mek-1 – Dual specificity mitogen-activated protein kinase kinase mek-1, Caenorhabditis elegans

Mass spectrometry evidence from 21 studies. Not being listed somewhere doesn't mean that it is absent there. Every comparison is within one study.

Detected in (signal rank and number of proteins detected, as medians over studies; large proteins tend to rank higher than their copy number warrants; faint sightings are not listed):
• embryo [no. 570 of 1900 (1 study)]
• whole body [no. 2100 of 5100 (5 studies, 1100 to 4000)]
• whole animal [no. 2100 of 4700 (4 studies, 1300 to 2700)]
• gravid adult [no. 1900 of 3400 (1 study)]
• whole organism [no. 2200 of 3800 (5 studies, 1500 to 3000)]
• larva [no. 2200 of 3300 (1 study)]
• L4 larva [no. 3800 of 6000 (1 study)]
• young adult [no. 3700 of 5400 (1 study)]

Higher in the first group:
• insoluble protein aggregates from Caenorhabditis elegans; day 6 vs day 0, wild type: 2.6-fold (n=3)
• insoluble fraction of lysate from non-synchronized hsp-17 deletion Caenorhabditis elegans heated at 37 °C; added Sip1 vs no added chaperone: 1.9-fold (n=4)
• 1-day-old adult Caenorhabditis elegans wild-type worms; cisplatin (300 ug/ml, 6 h) vs untreated: 1.3-fold (n=4)

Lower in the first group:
• embryo extracts of C. elegans expressing GFP-tagged SNA-2 and auxin-degron-tagged SNA-3; 5-Ph-IAA-AM (SNA-3 degron depletion) vs DMSO: 1.7-fold (n=2)
• soluble fraction of lysate from non-synchronized hsp-17 deletion Caenorhabditis elegans heated at 37 °C; added Sip1 vs no added chaperone: 1.8-fold (n=4)
• whole adult Caenorhabditis elegans worms fed E. coli HT115; ncl-1 RNAi vs control RNAi at adult day 6: 1.6-fold (n=5)

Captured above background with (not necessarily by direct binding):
• antiserum co-immunoprecipitations from lysate of mixed-stage Caenorhabditis elegans worms; Sip1 pull-down vs pre-immune serum control, at 37 °C: 3.9-fold (n=3)
• antiserum co-immunoprecipitations from lysate of mixed-stage Caenorhabditis elegans worms; Hsp16.2 pull-down vs pre-immune serum control, at 37 °C: 3.9-fold (n=3)